**CFAP61 – Cilia- and flagella-associated protein 61 in Chlamydomonas reinhardtii**

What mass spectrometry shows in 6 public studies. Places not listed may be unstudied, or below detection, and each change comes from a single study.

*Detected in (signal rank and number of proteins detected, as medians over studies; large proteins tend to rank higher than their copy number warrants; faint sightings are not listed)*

• cultured cells — no. 4800 of 7100 (3 studies, 3000 to 5200)

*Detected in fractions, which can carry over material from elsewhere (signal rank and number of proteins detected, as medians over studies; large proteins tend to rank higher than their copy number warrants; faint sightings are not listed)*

• cultured cells, cilia — no. 95 of 820 (1 study)
• cilia — no. 170 of 1000 (2 studies, 170 to 180)